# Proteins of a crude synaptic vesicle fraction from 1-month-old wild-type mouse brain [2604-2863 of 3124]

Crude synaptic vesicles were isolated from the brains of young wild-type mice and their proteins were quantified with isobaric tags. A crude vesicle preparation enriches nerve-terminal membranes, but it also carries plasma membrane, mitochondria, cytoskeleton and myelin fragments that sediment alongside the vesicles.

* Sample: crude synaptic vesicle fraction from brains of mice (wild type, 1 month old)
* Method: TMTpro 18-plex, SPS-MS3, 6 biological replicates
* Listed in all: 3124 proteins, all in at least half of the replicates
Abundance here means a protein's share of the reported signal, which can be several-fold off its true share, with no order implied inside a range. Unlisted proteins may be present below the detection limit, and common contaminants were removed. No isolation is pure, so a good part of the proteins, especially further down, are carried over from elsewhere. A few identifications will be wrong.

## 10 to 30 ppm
gene	accession	description	annotated in
Ace	P09470	Angiotensin-converting enzyme	cell membrane and cytoplasm
Acss2	Q9QXG4	Acetyl-coenzyme A synthetase, cytoplasmic	cytoplasm and cytosol
Afg1l	Q3V384	AFG1-like ATPase	mitochondrion
Aida	Q8C4Q6	Axin interactor, dorsalization-associated protein	
Akt1	P31750	RAC-alpha serine/threonine-protein kinase	cytoplasm and nucleus
Aldh1a7	O35945	Aldehyde dehydrogenase, cytosolic 1	cytoplasm
Alg1	Q921Q3	Chitobiosyldiphosphodolichol beta-mannosyltransferase	endoplasmic reticulum
Amacr	O09174	Alpha-methylacyl-CoA racemase	peroxisome and mitochondrion
Anxa4	P97429	Annexin A4	zymogen granule membrane
Apod	P51910	Apolipoprotein D	secreted
Arfrp1	Q8BXL7	ADP-ribosylation factor-related protein 1	Golgi
Arhgap17	Q3UIA2	Rho GTPase-activating protein 17	membrane and cytoplasm
Arl2	Q9D0J4	ADP-ribosylation factor-like protein 2	mitochondrion and cytoplasm
Armt1	A6H630	Damage-control phosphatase ARMT1	
Aup1	P70295	Lipid droplet-regulating VLDL assembly factor AUP1	endoplasmic reticulum and lipid droplet
Bmerb1	Q8R1Y2	bMERB domain-containing protein 1	
Bmpr2	O35607	Bone morphogenetic protein receptor type-2	cell membrane
Bnip3l	Q9Z2F7	BCL2/adenovirus E1B 19 kDa protein-interacting protein 3-like	nucleus and endoplasmic reticulum
Btf3	Q64152	Transcription factor BTF3	cytoplasm and nucleus
Ca14	Q9WVT6	Carbonic anhydrase 14	membrane
Cacng2	O88602	Voltage-dependent calcium channel gamma-2 subunit	membrane and synapse
Cad	B2RQC6	Multifunctional protein CAD	cytoplasm and nucleus
Calcoco1	Q8CGU1	Calcium-binding and coiled-coil domain-containing protein 1	cytoplasm and nucleus
Cbr3	Q8K354	Carbonyl reductase [NADPH] 3	cytoplasm
Cbs	Q91WT9	Cystathionine beta-synthase	cytoplasm and nucleus
Ccdc184	Q8BMK5	Coiled-coil domain-containing protein 184	
Ccdc88a	Q5SNZ0	Girdin	cell membrane and cytoplasm
Cd151	O35566	CD151 antigen	cell membrane
Cdh4	P39038	Cadherin-4	cell membrane
Cdk16	Q04735	Cyclin-dependent kinase 16	cytoplasm and cytoplasmic vesicle
Cdk17	Q8K0D0	Cyclin-dependent kinase 17	
Cdv3	Q4VAA2	Protein CDV3	cytoplasm
Chmp2a	Q9DB34	Charged multivesicular body protein 2a	late endosome membrane and cytoplasm
Clcn4	Q61418	H(+)/Cl(-) exchange transporter 4	early endosome membrane and late endosome membrane
Cldnd1	Q9CQX5	Claudin domain-containing protein 1	cell junction and tight junction
Clip3	B9EHT4	CAP-Gly domain-containing linker protein 3	cell membrane and cytoplasm
Cmpk2	Q3U5Q7	UMP-CMP kinase 2, mitochondrial	mitochondrion
Cnr1	P47746	Cannabinoid receptor 1	cell membrane and mitochondrion
Cntnap5a	Q0V8T9	Contactin-associated protein like 5-1	membrane
Commd2	Q8BXC6	COMM domain-containing protein 2	cytoplasm
Commd3	Q63829	COMM domain-containing protein 3	cytoplasm and nucleus
Commd5	Q8R395	COMM domain-containing protein 5	nucleus and cytoplasm
Cops7b	Q8BV13	COP9 signalosome complex subunit 7b	cytoplasm and nucleus
Cryl1	Q99KP3	Lambda-crystallin homolog	cytoplasm
Csnk1d	Q9DC28	Casein kinase I isoform delta	cytoplasm and nucleus
Ctps2	P70303	CTP synthase 2	
Cul4b	A2A432	Cullin-4B	cytoplasm and nucleus
Cyth1	Q9QX11	Cytohesin-1	cell membrane and cytoplasm
Dbh	Q64237	Dopamine beta-hydroxylase	cytoplasmic vesicle and secretory vesicle lumen
Denr	Q9CQJ6	Density-regulated protein	cytoplasm
Dgkg	Q91WG7	Diacylglycerol kinase gamma	membrane and cytoplasm
Dgki	D3YWQ0	Diacylglycerol kinase iota	cell projection and axon
Dis3l2	Q8CI75	DIS3-like exonuclease 2	cytoplasm and p-body
Dnajb1	Q9QYJ3	DnaJ homolog subfamily B member 1	cytoplasm and nucleus
Dner	Q8JZM4	Delta and Notch-like epidermal growth factor-related receptor	cell membrane
Dusp15	Q8R4V2	Dual specificity protein phosphatase 15	cell membrane
Eefsec	Q9JHW4	Selenocysteine-specific elongation factor	cytoplasm and nucleus
Efnb1	P52795	Ephrin-B1	cell membrane and membrane raft
Egfr	Q01279	Epidermal growth factor receptor	cell membrane and endoplasmic reticulum
Eif1	P48024	Eukaryotic translation initiation factor 1	cytoplasm
Eif2a	Q8BJW6	Eukaryotic translation initiation factor 2A	
Eif3k	Q9DBZ5	Eukaryotic translation initiation factor 3 subunit K	nucleus and cytoplasm
Eif4b	Q8BGD9	Eukaryotic translation initiation factor 4B	
Emc2	Q9CRD2	ER membrane protein complex subunit 2	endoplasmic reticulum
Emc7	Q9EP72	Endoplasmic reticulum membrane protein complex subunit 7	endoplasmic reticulum
Esyt1	Q3U7R1	Extended synaptotagmin-1	endoplasmic reticulum and cell membrane
Fam171b	Q14CH0	Protein FAM171B	cytoplasmic granule and membrane
Fam98b	Q80VD1	Protein FAM98B	nucleus and cytoplasm
Fdx2	Q9CPW2	Ferredoxin-2, mitochondrial	mitochondrion
Fdxr	Q61578	NADPH:adrenodoxin oxidoreductase, mitochondrial	mitochondrion
Fer	P70451	Tyrosine-protein kinase Fer	cytoplasm and cytoskeleton
Fhl1	P97447	Four and a half LIM domains protein 1	cytoplasm and nucleus
Fn3k	Q9ER35	Fructosamine-3-kinase	
Fsd1l	Q8BYN5	FSD1-like protein	
Galc	P54818	Galactocerebrosidase	lysosome
Gfra1	P97785	GDNF family receptor alpha-1	cell membrane and Golgi
Gga1	Q8R0H9	ADP-ribosylation factor-binding protein GGA1	Golgi and endosome membrane
Gipc1	Q9Z0G0	PDZ domain-containing protein GIPC1	cytoplasm and membrane
Gldc	Q91W43	Glycine dehydrogenase (decarboxylating), mitochondrial	mitochondrion
Gpx1	P11352	Glutathione peroxidase 1	cytoplasm and mitochondrion
Grcc10	O35127	Protein C10	cytoplasm
Grip1	Q925T6	Glutamate receptor-interacting protein 1	membrane and cytoplasmic vesicle
Grm8	P47743	Metabotropic glutamate receptor 8	cell membrane
Gstt3	Q99L20	Glutathione S-transferase theta-3	cytoplasm
Hapln2	Q9ESM3	Hyaluronan and proteoglycan link protein 2	secreted and extracellular space
Hdac6	Q9Z2V5	Protein deacetylase HDAC6	cytoplasm and cytoskeleton
Hdhd3	Q9CYW4	Haloacid dehalogenase-like hydrolase domain-containing protein 3	
Hdhd5	Q91WM2	Haloacid dehalogenase-like hydrolase domain-containing 5	
Hmbs	P22907	Porphobilinogen deaminase	cytoplasm and cytosol
Hmgcs1	Q8JZK9	Hydroxymethylglutaryl-CoA synthase, cytoplasmic	cytoplasm
Hnrnpa1	P49312	Heterogeneous nuclear ribonucleoprotein A1	nucleus and cytoplasm
Hnrnpdl	Q9Z130	Heterogeneous nuclear ribonucleoprotein D-like	nucleus and cytoplasm
Iba57	Q8CAK1	Iron-sulfur cluster assembly factor IBA57, mitochondrial	mitochondrion
Inf2	Q0GNC1	Inverted formin-2	cytoplasm and perinuclear region
Inpp5j	P59644	Phosphatidylinositol 4,5-bisphosphate 5-phosphatase A	cytoplasm
Iqcb1	Q8BP00	IQ calmodulin-binding motif-containing protein 1	cytoplasm and cytoskeleton
Iscu	Q9D7P6	Iron-sulfur cluster assembly enzyme ISCU	mitochondrion
Itgb5	O70309	Integrin beta-5	cell membrane
Itsn2	Q9Z0R6	Intersectin-2	cytoplasm
Jak1	P52332	Tyrosine-protein kinase JAK1	endomembrane system
Jam2	Q9JI59	Junctional adhesion molecule B	cell membrane and cell junction
Josd2	Q9CR30	Josephin-2	cytoplasm and cytosol
Kcmf1	Q80UY2	E3 ubiquitin-protein ligase KCMF1	cytoplasm and late endosome
Kcna4	Q61423	Potassium voltage-gated channel subfamily A member 4	cell membrane and cell projection
Kcnh7	Q9ER47	Voltage-gated inwardly rectifying potassium channel KCNH7	cell membrane
Kctd21	Q3URF8	BTB/POZ domain-containing protein KCTD21	
Kiaa1671	Q8BRV5	Uncharacterized protein KIAA1671	
Kifbp	Q6ZPU9	KIF-binding protein	cytoplasm and cytoskeleton
Kpna6	O35345	Importin subunit alpha-7	cytoplasm
Lamp1	P11438	Lysosome-associated membrane glycoprotein 1	lysosome and endosome membrane
Ldah	Q8BVA5	Lipid droplet-associated hydrolase	lipid droplet and endoplasmic reticulum
Lin7b	O88951	Protein lin-7 homolog B	cell membrane and basolateral cell membrane
Lmtk2	Q3TYD6	Serine/threonine-protein kinase LMTK2	membrane
Lpcat1	Q3TFD2	Lysophosphatidylcholine acyltransferase 1	endoplasmic reticulum and Golgi
Lrig1	P70193	Leucine-rich repeats and immunoglobulin-like domains protein 1	cell membrane
Lrrc1	Q80VQ1	Leucine-rich repeat-containing protein 1	cytoplasm and membrane
Lrrc75a	Q7TSF4	Leucine-rich repeat-containing protein 75A	
Lrrtm3	Q8BZ81	Leucine-rich repeat transmembrane neuronal protein 3	cell membrane and postsynaptic cell membrane
Lrrtm4	Q80XG9	Leucine-rich repeat transmembrane neuronal protein 4	cell membrane and postsynaptic cell membrane
Luzp2	Q8BGY3	Leucine zipper protein 2	secreted
Lyplal1	Q3UFF7	Lysophospholipase-like protein 1	cytoplasm and cytosol
M6pr	P24668	Cation-dependent mannose-6-phosphate receptor	lysosome
Man1b1	A2AJ15	Endoplasmic reticulum mannosyl-oligosaccharide 1,2-alpha-mannosidase	endoplasmic reticulum
Map4k3	Q99JP0	Mitogen-activated protein kinase kinase kinase kinase 3	
Mapk8	Q91Y86	Mitogen-activated protein kinase 8	cytoplasm and nucleus
Mark4	Q8CIP4	MAP/microtubule affinity-regulating kinase 4	cytoplasm and cytoskeleton
Mat2a	Q3THS6	S-adenosylmethionine synthase isoform type-2	
Matr3	Q8K310	Matrin-3	nucleus
Mcur1	Q9CXD6	Mitochondrial calcium uniporter regulator 1	mitochondrion
Megf9	Q8BH27	Multiple epidermal growth factor-like domains protein 9	membrane
Metap2	O08663	Methionine aminopeptidase 2	cytoplasm
Mfsd6	Q8CBH5	Major facilitator superfamily domain-containing protein 6	membrane
Mindy2	Q6PDI6	Ubiquitin carboxyl-terminal hydrolase MINDY-2	
Mipep	A6H611	Mitochondrial intermediate peptidase	mitochondrion
Mrpl13	Q9D1P0	Large ribosomal subunit protein uL13m	mitochondrion
Mrpl40	Q9Z2Q5	Large ribosomal subunit protein mL40	mitochondrion
Mrpl45	Q9D0Q7	Large ribosomal subunit protein mL45	mitochondrion
Mrps10	Q80ZK0	Small ribosomal subunit protein uS10m	mitochondrion
Mrps17	Q9CQE3	Small ribosomal subunit protein uS17m	mitochondrion
Mrps30	Q9D0G0	Large ribosomal subunit protein mL65	mitochondrion
Msmo1	Q9CRA4	Methylsterol monooxygenase 1	endoplasmic reticulum
Mtm1	Q9Z2C5	Myotubularin	cytoplasm and cell membrane
Mtmr9	Q9Z2D0	Myotubularin-related protein 9	cytoplasm and cell projection
Mvp	Q9EQK5	Major vault protein	cytoplasm and nucleus
Myo1c	Q9WTI7	Unconventional myosin-Ic	cytoplasm and nucleus
Myo1g	Q5SUA5	Unconventional myosin-Ig	cell membrane and cell projection
Nenf	Q9CQ45	Neudesin	secreted and extracellular space
Nfu1	Q9QZ23	NFU1 iron-sulfur cluster scaffold homolog, mitochondrial	mitochondrion and cytoplasm
Nipal3	Q8BGN5	NIPA-like protein 3	membrane
Nit2	Q9JHW2	Omega-amidase NIT2	cytoplasm
Nt5e	Q61503	5'-nucleotidase	cell membrane
Nt5m	Q8VCE6	5'(3')-deoxyribonucleotidase, mitochondrial	mitochondrion
Nudt4	Q8R2U6	Diphosphoinositol polyphosphate phosphohydrolase 2	cytoplasm
Osbpl11	Q8CI95	Oxysterol-binding protein-related protein 11	late endosome membrane and Golgi
Parva	Q9EPC1	Alpha-parvin	cell junction and focal adhesion
Pcsk1	P63239	Neuroendocrine convertase 1	cytoplasmic vesicle and secretory vesicle
Pdap1	Q3UHX2	28 kDa heat- and acid-stable phosphoprotein	
Pgam2	O70250	Phosphoglycerate mutase 2	
Pgls	Q9CQ60	6-phosphogluconolactonase	cytoplasm
Phldb1	Q6PDH0	Pleckstrin homology-like domain family B member 1	
Pisd	Q8BSF4	Phosphatidylserine decarboxylase proenzyme, mitochondrial	mitochondrion and cytoplasm
Pitpnb	P53811	Phosphatidylinositol transfer protein beta isoform	Golgi and endoplasmic reticulum
Plekha6	Q7TQG1	Pleckstrin homology domain-containing family A member 6	
Plgrkt	Q9D3P8	Plasminogen receptor (KT)	cell membrane
Plxna3	P70208	Plexin-A3	cell membrane
Pnpo	Q91XF0	Pyridoxine-5'-phosphate oxidase	
Poglut1	Q8BYB9	Protein O-glucosyltransferase 1	endoplasmic reticulum
Pomgnt2	Q8BW41	Protein O-linked-mannose beta-1,4-N-acetylglucosaminyltransferase 2	endoplasmic reticulum
Ppm1b	P36993	Protein phosphatase 1B	cytoplasm and cytosol
Ppm1l	Q8BHN0	Protein phosphatase 1L	membrane
Ppp1r16a	Q923M0	Protein phosphatase 1 regulatory subunit 16A	cell membrane
Ppp1r1b	Q60829	Protein phosphatase 1 regulatory subunit 1B	cytoplasm
Ppp3cc	P48455	Serine/threonine-protein phosphatase 2B catalytic subunit gamma isoform	mitochondrion
Ppp6r1	Q7TSI3	Serine/threonine-protein phosphatase 6 regulatory subunit 1	cytoplasm
Prr7	Q3V0I2	Proline-rich protein 7	cell membrane and postsynaptic cell membrane
Psmb2	Q9R1P3	Proteasome subunit beta type-2	cytoplasm and nucleus
Pten	O08586	Phosphatidylinositol 3,4,5-trisphosphate 3-phosphatase and dual-specificity protein phosphatase PTEN	cytoplasm and nucleus
Ptprf	A2A8L5	Receptor-type tyrosine-protein phosphatase F	membrane
Ptprr	Q62132	Receptor-type tyrosine-protein phosphatase R	cell membrane and cytoplasm
Pycr3	Q9DCC4	Pyrroline-5-carboxylate reductase 3	cytoplasm
Rab13	Q9DD03	Ras-related protein Rab-13	cell membrane and cytoplasmic vesicle membrane
Rab22a	P35285	Ras-related protein Rab-22A	endosome membrane and cell membrane
Rab33a	P97950	Ras-related protein Rab-33A	cell membrane
Rab37	Q9JKM7	Ras-related protein Rab-37	cytoplasmic vesicle and cell projection
Rars2	Q3U186	Probable arginine--tRNA ligase, mitochondrial	mitochondrion
Rb1cc1	Q9ESK9	RB1-inducible coiled-coil protein 1	nucleus and cytoplasm
Rgs7bp	Q8BQP9	Regulator of G-protein signaling 7-binding protein	nucleus and cytoplasm
Rlbp1	Q9Z275	Retinaldehyde-binding protein 1	cytoplasm
Robo1	O89026	Roundabout homolog 1	cell membrane and cell projection
Rptor	Q8K4Q0	Regulatory-associated protein of mTOR	cytoplasm and lysosome
Rragc	Q99K70	Ras-related GTP-binding protein C	cytoplasm and nucleus
Rtn4ip1	Q924D0	NAD(P)H oxidoreductase RTN4IP1, mitochondrial	mitochondrion
Rundc3a	O08576	RUN domain-containing protein 3A	
Ruvbl2	Q9WTM5	RuvB-like 2	nucleus and nucleoplasm
Sacs	Q9JLC8	Sacsin	cytoplasm
Scd2	P13011	Stearoyl-CoA desaturase 2	endoplasmic reticulum and microsome membrane
Sdf2	Q9DCT5	Stromal cell-derived factor 2	secreted
Sdf4	Q61112	45 kDa calcium-binding protein	Golgi
Sema4a	Q62178	Semaphorin-4A	cell membrane
Setd7	Q8VHL1	Histone-lysine N-methyltransferase SETD7	nucleus and chromosome
Sgpl1	Q8R0X7	Sphingosine-1-phosphate lyase 1	endoplasmic reticulum
Shisa4	Q8CA71	Protein shisa-4	membrane
Sirt5	Q8K2C6	NAD-dependent protein deacylase sirtuin-5, mitochondrial	mitochondrion and cytoplasm
Slc13a3	Q91Y63	Na(+)/dicarboxylate cotransporter 3	cell membrane
Slc29a2	Q61672	Equilibrative nucleoside transporter 2	apical cell membrane and basolateral cell membrane
Slc4a7	Q8BTY2	Sodium bicarbonate cotransporter 3	basolateral cell membrane and apical cell membrane
Slc6a3	Q61327	Sodium-dependent dopamine transporter	cell membrane and cell projection
Slc9a7	Q8BLV3	Sodium/hydrogen exchanger 7	Golgi and recycling endosome membrane
Slmap	Q3URD3	Sarcolemmal membrane-associated protein	cell membrane and sarcolemma
Smcr8	Q3UMB5	Guanine nucleotide exchange protein SMCR8	cytoplasm and nucleus
Smpd2	O70572	Sphingomyelin phosphodiesterase 2	cell membrane
Smpdl3b	P58242	Acid sphingomyelinase-like phosphodiesterase 3b	secreted and cell membrane
Snapin	Q9Z266	SNARE-associated protein Snapin	membrane and cytoplasm
Sorcs3	Q8VI51	VPS10 domain-containing receptor SorCS3	cell membrane and synaptic cell membrane
Srpra	Q9DBG7	Signal recognition particle receptor subunit alpha	endoplasmic reticulum
Strip1	Q8C079	Striatin-interacting protein 1	cytoplasm
Strn4	P58404	Striatin-4	cytoplasm and membrane
Stx8	O88983	Syntaxin-8	membrane
Suox	Q8R086	Sulfite oxidase, mitochondrial	mitochondrion
Surf1	P09925	Surfeit locus protein 1	mitochondrion
Taco1	Q8K0Z7	Translational activator of cytochrome c oxidase 1	mitochondrion
Tanc1	Q0VGY8	Protein TANC1	postsynaptic density
Tceal3	Q8R0A5	Transcription elongation factor A protein-like 3	nucleus
Tenm3	Q9WTS6	Teneurin-3	cell membrane and cell projection
Tesc	Q9JKL5	Calcineurin B homologous protein 3	nucleus and cytoplasm
Tex2	Q6ZPJ0	Testis-expressed protein 2	endoplasmic reticulum and nucleus
Tkfc	Q8VC30	Triokinase/FMN cyclase	
Tm9sf2	P58021	Transmembrane 9 superfamily member 2	endosome membrane and Golgi
Tmcc1	Q69ZZ6	Transmembrane and coiled-coil domains protein 1	endoplasmic reticulum
Tmem115	Q9WUH1	Transmembrane protein 115	Golgi
Tmem132e	Q6IEE6	Transmembrane protein 132E	membrane
Tmem160	Q9D938	Transmembrane protein 160	mitochondrion
Tmem222	Q8BVA2	Transmembrane protein 222	membrane and cell projection
Tmem62	Q8BXJ9	Transmembrane protein 62	membrane
Trim32	Q8CH72	E3 ubiquitin-protein ligase TRIM32	cytoplasm
Trim9	Q8C7M3	E3 ubiquitin-protein ligase TRIM9	cytoplasm and cell projection
Trpv2	Q9WTR1	Transient receptor potential cation channel subfamily V member 2	cell membrane and cytoplasm
Tspan15	F7BWT7	Tetraspanin-15	cell membrane and late endosome membrane
Tspan6	O70401	Tetraspanin-6	membrane
Ttr	P07309	Transthyretin	secreted
Ttyh2	Q3TH73	Protein tweety homolog 2	cell membrane
Ttyh3	Q6P5F7	Protein tweety homolog 3	cell membrane
Tuba8	Q9JJZ2	Tubulin alpha-8 chain	cytoplasm and cytoskeleton
Tubg1	P83887	Tubulin gamma-1 chain	cytoplasm and cytoskeleton
Tubgcp3	P58854	Gamma-tubulin complex component 3	cytoplasm and cytoskeleton
Uap1l1	Q3TW96	UDP-N-acetylhexosamine pyrophosphorylase-like protein 1	
Uba5	Q8VE47	Ubiquitin-like modifier-activating enzyme 5	cytoplasm and nucleus
Uba6	Q8C7R4	Ubiquitin-like modifier-activating enzyme 6	
Ube2f	Q9CY34	NEDD8-conjugating enzyme UBE2F	
Ubl4a	P21126	Ubiquitin-like protein 4A	cytoplasm and cytosol
Ubqln4	Q99NB8	Ubiquilin-4	nucleus and cytoplasm
Ubxn4	Q8VCH8	UBX domain-containing protein 4	endoplasmic reticulum and nucleus
Usp15	Q8R5H1	Ubiquitin carboxyl-terminal hydrolase 15	cytoplasm and nucleus
Vcan	Q62059	Versican core protein	secreted and extracellular space
Vps9d1	Q8C190	VPS9 domain-containing protein 1	
Wdr11	Q8K1X1	WD repeat-containing protein 11	cytoplasm and cytoskeleton
Wdr41	Q3UDP0	WD repeat-containing protein 41	cytoplasm
Wdr44	Q6NVE8	WD repeat-containing protein 44	cytoplasm and cytosol
Wnk1	P83741	Serine/threonine-protein kinase WNK1	cytoplasm and nucleus
Xpnpep3	B7ZMP1	Xaa-Pro aminopeptidase 3	mitochondrion and cytoplasm